# Small ribosomal subunit protein eS21 (Rps21) in Mus musculus [Q9CQR2] (entries 1 to 254 of 509)

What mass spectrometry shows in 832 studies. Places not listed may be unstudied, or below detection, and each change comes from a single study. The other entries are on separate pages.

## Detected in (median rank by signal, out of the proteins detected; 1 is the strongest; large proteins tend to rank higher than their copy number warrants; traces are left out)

CGR8 cells	no. 60 of 6000 (1 study)
cancer-associated fibroblasts	no. 66 of 5500 (1 study)
mast cells	no. 74 of 6600 (1 study)
pelvis	no. 83 of 6100 (1 study)
forearm bone	no. 92 of 6400 (1 study)
pluripotent stem cells	no. 110 of 7000 (1 study)
small cell lung cancer cells	no. 110 of 5700 (1 study)
pancreatic epithelial cells	no. 100 of 5400 (1 study)
pancreatic cancer cells	no. 120 of 7100 (1 study)
Paneth cells	no. 120 of 4600 (1 study)
BMA3.1A7 cells	no. 140 of 5500 (1 study)
Paneth cells (Mus musculus with Salmonella enterica)	no. 130 of 4600 (1 study)
cardiac outflow tract	no. 150 of 6200 (1 study)
peritoneal macrophages	no. 170 of 6800 (1 study)
mIMCD-3 cells	no. 150 of 5100 (2 studies, 34 to 270)
pancreatic cancer organoids	no. 160 of 5100 (1 study)
oocytes and preimplantation embryos	no. 120 of 2600 (1 study)
Hoxb8-derived macrophages	no. 170 of 5100 (2 studies, 170 to 180)
immortalized bone marrow-derived macrophages	no. 160 of 4400 (5 studies, 160 to 700)
calvaria	no. 170 of 4600 (1 study)
blood progenitor cells	no. 220 of 8300 (1 study)
stomach	no. 220 of 7700 (3 studies, 110 to 260)
activated splenocytes	no. 180 of 5000 (1 study)
cultured microglia	no. 220 of 7000 (1 study)
J774A.1 cells	no. 210 of 5900 (1 study)
preCFU-E bone marrow progenitors	no. 180 of 4400 (1 study)
Hepa 1-6 cells	no. 220 of 6100 (2 studies, 130 to 300)
large intestine	no. 240 of 7300 (1 study)
AML12 cells	no. 180 of 4100 (3 studies, 150 to 330)
Neuro-2a cells	no. 210 of 5200 (4 studies, 190 to 510)
RAW264.7 cells	no. 180 of 3800 (6 studies, 140 to 900)
pre-B cells	no. 160 of 3000 (2 studies, 58 to 260)
femur	no. 180 of 3700 (2 studies, 70 to 290)
Pfa1 cells	no. 200 of 4100 (1 study)
embryonic stem cells	no. 220 of 5000 (25 studies, middle half 110 to 400)
neuroblastoma tumor	no. 280 of 8200 (2 studies, 130 to 440)
small intestine	no. 240 of 6000 (2 studies, 110 to 370)
ovary	no. 260 of 6900 (2 studies, 73 to 450)
jejunum	no. 240 of 5400 (3 studies, 120 to 900)
gonadal white adipocytes	no. 280 of 7600 (1 study)
macrophages	no. 240 of 5500 (2 studies, 160 to 320)
mammary tumor cells	no. 170 of 2800 (2 studies, 110 to 230)
granulosa cells	no. 190 of 3200 (1 study)
GT1-7 cells	no. 200 of 3700 (1 study)
preMegE bone marrow progenitors	no. 220 of 4200 (1 study)
leukemia stem cells	no. 260 of 6100 (2 studies, 200 to 330)
renal proximal tubule cells	no. 150 of 2000 (1 study)
IMG microglial cells	no. 300 of 7700 (2 studies, 280 to 320)
C2C12 myotubes	no. 210 of 3700 (4 studies, 69 to 260)
hematopoietic progenitor cells	no. 290 of 6600 (1 study)
NCU10K cells	no. 210 of 3600 (1 study)
prostate	no. 200 of 3100 (2 studies, 180 to 210)
BV-2 cells	no. 280 of 6000 (5 studies, 120 to 500)
embryonic fibroblasts	no. 260 of 4800 (26 studies, middle half 140 to 400)
T cells	no. 270 of 5100 (4 studies, 130 to 1000)
embryonic cerebral cortex	no. 300 of 6200 (2 studies, 290 to 300)
posterior presomitic mesoderm	no. 320 of 7400 (1 study)
cecal submucosal edema	no. 170 of 2100 (1 study)
cytotoxic T cells	no. 320 of 6600 (5 studies, 280 to 670)
MutuDC cells	no. 320 of 6400 (1 study)
iKras PDAC cells	no. 280 of 5100 (1 study)
CD8+ T cells	no. 320 of 6500 (15 studies, middle half 230 to 500)
paw skin	no. 340 of 6900 (2 studies, 320 to 350)
MEF cells	no. 290 of 5100 (1 study)
dorsal root ganglion	no. 360 of 7900 (3 studies, 350 to 2600)
intestinal epithelial cells	no. 350 of 7300 (1 study)
somites	no. 350 of 7500 (1 study)
thymus	no. 360 of 7800 (3 studies, 110 to 480)
intestinal crypts	no. 260 of 4100 (1 study)
gonadal adipose tissue	no. 350 of 6400 (1 study)
Pfa1 embryonic fibroblasts	no. 190 of 1900 (1 study)
anterior presomitic mesoderm	no. 390 of 7500 (1 study)
activated B cells	no. 400 of 7800 (2 studies, 300 to 500)
induced regulatory T cells	no. 280 of 3800 (1 study)
primary myoblasts	no. 320 of 5000 (2 studies, 190 to 460)
Hoxb8 progenitor cells	no. 320 of 4800 (1 study)
subcutaneous white adipose tissue	no. 370 of 6100 (3 studies, 340 to 400)
MIN6 cells	no. 360 of 5600 (2 studies, 260 to 470)
calvarial osteoblasts	no. 340 of 4800 (1 study)
NIH-3T3 cells	no. 320 of 4300 (9 studies, middle half 160 to 580)
intestinal organoids	no. 330 of 4600 (3 studies, 290 to 970)
RIL-175 cells	no. 210 of 1900 (1 study)
pancreas	no. 260 of 2700 (5 studies, 140 to 850)
MPC3 cells	no. 260 of 2500 (1 study)
spleen	no. 410 of 6100 (13 studies, middle half 220 to 660)
liver-recruited macrophages	no. 360 of 4600 (1 study)
Ba/F3 cells	no. 370 of 4900 (3 studies, 130 to 490)
primary hepatocytes	no. 380 of 4900 (2 studies, 150 to 600)
intestine	no. 420 of 6000 (4 studies, 53 to 1500)
skin	no. 280 of 2700 (3 studies, 90 to 310)
marginal zone B cells	no. 390 of 4900 (1 study)
splenic marginal zone B cells	no. 400 of 4900 (1 study)
pancreatic islets	no. 420 of 5500 (7 studies, 86 to 2500)
kidney medullary cells	no. 370 of 4200 (1 study)
head	no. 440 of 5800 (1 study)
fetal liver HSPCs	no. 360 of 3800 (1 study)
activated T cells	no. 280 of 2300 (1 study)
lens	no. 340 of 3100 (2 studies, 160 to 520)
3T3-L1 adipocytes	no. 340 of 3000 (1 study)
N9 microglia	no. 510 of 6300 (1 study)
Renca cells	no. 200 of 920 (1 study)
natural killer cells	no. 440 of 4600 (2 studies, 92 to 790)
blastocyst	no. 430 of 4200 (5 studies, 250 to 1100)
epididymal white adipose tissue	no. 460 of 4800 (5 studies, 380 to 3000)
hepatoma cells	no. 620 of 8600 (1 study)
retinal progenitor cells	no. 460 of 4700 (1 study)
hippocampal CA pyramidal cell layer	no. 410 of 3800 (1 study)
neocortex	no. 480 of 5100 (1 study)
splenic red pulp macrophages	no. 550 of 6400 (1 study)
bEnd.3 cells	no. 510 of 5300 (2 studies, 230 to 780)
cortical neurons	no. 500 of 5200 (8 studies, middle half 420 to 1100)
muscle stem cells	no. 540 of 5900 (2 studies, 280 to 790)
immortalized macrophages	no. 410 of 3400 (2 studies, 180 to 650)
bone marrow	no. 360 of 2600 (5 studies, 180 to 500)
osteoclasts	no. 420 of 3400 (1 study)
AML cells	no. 540 of 5600 (1 study)
Y1 cells	no. 420 of 3400 (1 study)
tail tendon	no. 360 of 2300 (1 study)
LSK hematopoietic stem and progenitor cells	no. 290 of 1500 (1 study)
microglia	no. 560 of 5600 (10 studies, middle half 510 to 1200)
CD4+ T cells	no. 580 of 6100 (9 studies, middle half 190 to 940)
peritoneal exudate cells	no. 520 of 4700 (1 study)
fibroblasts	no. 610 of 6400 (2 studies, 280 to 950)
bone marrow inflammatory monocytes	no. 630 of 6700 (1 study)
bone marrow-derived macrophages (Mus musculus with Mycobacterium avium)	no. 360 of 2100 (1 study)
neural progenitor cells	no. 380 of 2400 (3 studies, 140 to 400)
neural stem cells	no. 470 of 3600 (4 studies, 300 to 2400)
skin fibroblasts	no. 570 of 5400 (1 study)
urinary catheter (Mus musculus with Enterococcus faecalis)	no. 91 of 140 (1 study)
dentate gyrus granule cell layer	no. 490 of 3700 (1 study)
bone marrow neutrophils	no. 490 of 3700 (4 studies, 290 to 1700)
cerebral microvessels	no. 390 of 2300 (1 study)
pericytes	no. 580 of 5000 (1 study)
bone marrow pro/pre-B cells	no. 530 of 4200 (1 study)
kidney glomerulus	no. 780 of 8800 (1 study)
pancreatic beta cells	no. 440 of 2700 (2 studies, 67 to 820)
cortical GFP-negative cells	no. 540 of 3900 (2 studies)
cardiac endothelial cells	no. 400 of 2100 (1 study)
C2C12 cells	no. 670 of 6100 (2 studies, 86 to 1300)
LM3 cells	no. 650 of 5800 (1 study)
lymph node T cells	no. 730 of 7000 (1 study)
lung adenocarcinoma cells	no. 650 of 5500 (1 study)
bone marrow-derived dendritic cells	no. 470 of 2900 (2 studies, 400 to 540)
γδT17 cells	no. 690 of 6100 (1 study)
humerus	no. 140 of 240 (1 study)
cortical cultures	no. 470 of 2700 (2 studies, 100 to 830)
back skin	no. 550 of 3600 (1 study)
lung	no. 670 of 5400 (18 studies, middle half 380 to 1000)
thoracic aorta	no. 820 of 7900 (1 study)
bone marrow-derived macrophages	no. 550 of 3600 (13 studies, middle half 370 to 830)
kidney abscess (Mus musculus with Staphylococcus aureus)	no. 420 of 2100 (1 study)
aorta	no. 560 of 3600 (5 studies, 370 to 1000)
spleen B cells	no. 720 of 5900 (2 studies, 670 to 780)
pulmonary artery smooth muscle cells	no. 440 of 2200 (1 study)
peritoneal mast cells	no. 650 of 4700 (1 study)
abscess interface (Mus musculus with Staphylococcus aureus)	no. 440 of 2200 (1 study)
type II pneumocytes	no. 380 of 1600 (1 study)
spinal cord	no. 560 of 3400 (4 studies, 500 to 730)
colon	no. 570 of 3400 (11 studies, middle half 360 to 650)
sciatic nerve	no. 780 of 6400 (5 studies, 600 to 1600)
cerebellum	no. 660 of 4500 (10 studies, middle half 390 to 870)
spinal cord macrophages	no. 900 of 8400 (1 study)
muscle satellite cells	no. 510 of 2700 (1 study)
left ventricle	no. 690 of 4900 (4 studies, 500 to 1300)
dentate gyrus	no. 620 of 3800 (2 studies, 470 to 760)
liver	no. 690 of 4800 (91 studies, middle half 380 to 1000)
EpH4 cells	no. 430 of 1800 (1 study)
colon crypt stem cells	no. 400 of 1600 (1 study)
bone marrow-derived dendritic cells (Mus musculus with Murine coronavirus)	no. 520 of 2600 (1 study)
spermatogonia	no. 790 of 5900 (2 studies, 490 to 1100)
lineage-negative bone marrow cells	no. 660 of 4000 (1 study)
embryo	no. 770 of 5400 (2 studies, 240 to 1300)
round spermatids	no. 830 of 6100 (2 studies, 590 to 1100)
Purkinje cells	no. 550 of 2600 (1 study)
E0771 cells	no. 830 of 6000 (1 study)
hematopoietic stem cells	no. 420 of 1500 (3 studies, 320 to 4100)
skeletal muscle	no. 630 of 3300 (15 studies, middle half 390 to 870)
adipose tissue	no. 900 of 6500 (1 study)
olfactory bulb	no. 810 of 5200 (2 studies, 530 to 1100)
submandibular gland	no. 700 of 3900 (1 study)
small intestine epithelium	no. 740 of 4200 (2 studies, 390 to 1100)
cochlea	no. 410 of 1300 (1 study)
sperm	no. 740 of 4200 (3 studies, 710 to 1100)
colon secretory progenitor cells	no. 390 of 1100 (1 study)
spleen T cells	no. 670 of 3300 (1 study)
alveolar macrophages	no. 730 of 4000 (1 study)
C2C12 myoblasts	no. 480 of 1700 (1 study)
testis	no. 840 of 5200 (9 studies, middle half 360 to 1700)
Th2 cells	no. 1000 of 7200 (2 studies, 360 to 1600)
cortical cultures (Mus musculus with Human alphaherpesvirus 1)	no. 760 of 4100 (1 study)
gastruloids	no. 840 of 5000 (1 study)
monocytic MDSCs	no. 510 of 1900 (1 study)
colon absorptive progenitor cells	no. 480 of 1600 (1 study)
lung tumor	no. 850 of 5000 (2 studies, 770 to 920)
sublingual gland	no. 750 of 3900 (1 study)
NSC-34 cells	no. 960 of 6300 (1 study)
back skin dermis	no. 530 of 1900 (1 study)
brain endothelial cells	no. 800 of 4300 (5 studies, 520 to 960)
tenocytes	no. 960 of 6200 (1 study)
CT26 cells	no. 560 of 2100 (1 study)
colonic mucus	no. 480 of 1500 (1 study)
bone marrow monocytes	no. 790 of 4100 (1 study)
glomerulus	no. 800 of 4200 (5 studies, 390 to 1400)
heart	no. 760 of 3700 (31 studies, middle half 570 to 1200)
kidney cortex	no. 540 of 1800 (1 study)
ileum (Mus musculus with Schistosoma mansoni)	no. 430 of 1100 (1 study)
B cells	no. 900 of 4700 (2 studies, 510 to 1300)
colon enterocytes	no. 510 of 1500 (1 study)
left atrium	no. 960 of 5300 (2 studies, 900 to 1000)
intestinal dendritic cells	no. 320 of 580 (1 study)
cortical neurons (Mus musculus with West Nile virus)	no. 930 of 4800 (1 study)
ear dermis	no. 590 of 2000 (1 study)
soleus muscle	no. 880 of 4200 (7 studies, 350 to 1700)
full-grown oocytes	no. 630 of 2200 (1 study)
right atrium	no. 1000 of 5500 (2 studies, 950 to 1100)
naive CD8+ T cells	no. 940 of 4700 (2 studies, 640 to 1200)
preosteoclasts	no. 1000 of 5600 (1 study)
right ventricle	no. 960 of 4900 (3 studies, 610 to 990)
muscle-tendon junction	no. 800 of 3400 (1 study)
lacrimal gland	no. 530 of 1500 (1 study)
colon tuft cells	no. 400 of 830 (1 study)
lung tumor-derived cells	no. 600 of 1800 (1 study)
morula	no. 700 of 2400 (4 studies, 220 to 1400)
visceral adipose tissue	no. 1100 of 6300 (2 studies, 230 to 2000)
spermatocytes	no. 1200 of 7000 (1 study)
brown adipose tissue	no. 970 of 4600 (9 studies, middle half 720 to 1500)
subcutaneous adipose tissue	no. 1100 of 6200 (2 studies, 310 to 2000)
Hoxb8-FL cells	no. 740 of 2600 (1 study)
saliva	no. 760 of 2700 (1 study)
activated CD4+ T cells	no. 1000 of 4600 (2 studies, 970 to 1000)
kidney	no. 1100 of 5100 (25 studies, middle half 650 to 1400)
MII oocytes	no. 1100 of 5200 (3 studies, 1000 to 2100)
spinal cord neural stem cells	no. 1100 of 5400 (1 study)
neural retina	no. 1200 of 6200 (2 studies, 930 to 1500)
ileum	no. 920 of 3600 (2 studies, 380 to 1500)
flexor digitorum brevis muscle	no. 620 of 1700 (1 study)
hepatocytes	no. 1100 of 5300 (4 studies, 48 to 3100)
frontal cortex	no. 1000 of 4200 (3 studies, 530 to 1400)
trachea	no. 560 of 1300 (1 study)
MH22a cells	no. 1200 of 6300 (1 study)
brainstem	no. 1100 of 5000 (2 studies, 560 to 1700)
cornea	no. 480 of 880 (1 study)
dorsal root ganglion macrophages	no. 700 of 1900 (1 study)
suprachiasmatic nucleus	no. 630 of 1500 (1 study)
blood myeloid cells	no. 1300 of 6000 (1 study)
cortical projection neurons	no. 620 of 1400 (1 study)
hypothalamus	no. 1300 of 6000 (7 studies, 720 to 2100)
extensor digitorum longus muscle	no. 960 of 3400 (2 studies, 610 to 1300)
muscle	no. 980 of 3500 (2 studies, 900 to 1100)
germinal vesicle oocytes	no. 1000 of 3800 (2 studies, 840 to 1200)
podocytes	no. 1200 of 5500 (2 studies, 600 to 1900)
gastric epithelial cells	no. 1100 of 4400 (1 study)
striatum	no. 1200 of 5200 (8 studies, middle half 1000 to 2000)
heart left ventricle	no. 1000 of 3500 (6 studies, 660 to 3300)